Drosophila melanogaster IP15859p (Dmel\CG33170) [Q29QY7]

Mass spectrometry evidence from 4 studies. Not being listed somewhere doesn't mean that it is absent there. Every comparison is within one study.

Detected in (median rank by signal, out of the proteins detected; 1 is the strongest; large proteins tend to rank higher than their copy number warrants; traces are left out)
* flight muscle	#1200 of 2200 (1 study)
* testis	#2100 of 5700 (1 study)

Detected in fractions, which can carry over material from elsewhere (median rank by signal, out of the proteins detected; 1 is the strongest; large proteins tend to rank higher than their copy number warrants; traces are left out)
* L2-4 cells, membranes	#540 of 3900 (1 study)
* L2-4 cells, soluble nuclear extract	#910 of 3800 (1 study)

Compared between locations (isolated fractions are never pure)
* jump muscle vs flight muscle, in Drosophila melanogaster: 4.8x lower (n=2)